**Uncharacterized protein (SAOUHSC_01318) in Staphylococcus aureus**

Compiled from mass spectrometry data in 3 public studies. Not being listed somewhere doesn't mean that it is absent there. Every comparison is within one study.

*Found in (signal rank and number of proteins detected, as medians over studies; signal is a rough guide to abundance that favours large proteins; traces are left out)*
• cultured cells; no. 1100 of 1600 (2 studies)

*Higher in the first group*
• monensin-resistant mutant 2 vs susceptible parent strain — Staphylococcus aureus USA300 JE2 strains grown in Mueller-Hinton broth — 1.3-fold (n=2)
• 3.13 µM I16 vs DMSO, exponential phase — Staphylococcus aureus NCTC 8325 cultures in exponential growth phase — 1.8-fold (n=3)